At1g20770 Vacuolar ATPase assembly protein VMA22, Arabidopsis thaliana

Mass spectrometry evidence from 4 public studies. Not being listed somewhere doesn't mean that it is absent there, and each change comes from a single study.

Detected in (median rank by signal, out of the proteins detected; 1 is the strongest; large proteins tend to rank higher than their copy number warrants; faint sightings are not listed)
  mature pollen  rank 2500 of 3700 (1 study)
  whole plant  rank 4900 of 10000 (1 study)

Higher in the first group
  imbibed (48 h) vs freshly harvested seeds, polysomal fraction [seeds of Arabidopsis thaliana accession Col-0]: 7.3-fold (n=3)

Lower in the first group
  Cvi-0 vs Col-0, imbibed seeds, polysomal fraction [seeds of Arabidopsis thaliana accession Cvi-0 vs seeds of Arabidopsis thaliana accession Col-0]: 5.5-fold (n=3)
  nitrogen starvation vs control with nitrogen, in atg5 knockout [Arabidopsis thaliana plants]: 3.7-fold (n=4)